# Phosphate-binding protein PstS 2 (pstS2) in Mycobacterium tuberculosis

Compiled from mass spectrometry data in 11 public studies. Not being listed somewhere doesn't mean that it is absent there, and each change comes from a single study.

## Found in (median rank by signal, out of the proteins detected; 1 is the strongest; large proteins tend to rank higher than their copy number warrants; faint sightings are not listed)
* cultured cells; #410 of 2000 (10 studies, middle half 330 to 520)

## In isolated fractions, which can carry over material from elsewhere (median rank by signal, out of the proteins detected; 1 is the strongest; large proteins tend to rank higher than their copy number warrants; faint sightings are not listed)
* cultured cells, culture medium; #160 of 730 (1 study)

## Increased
* culture filtrate of Mycobacterium tuberculosis clinical isolate S169 cultures; acid stress pH 4.5 vs pH 6.5: 3.1x (n=3)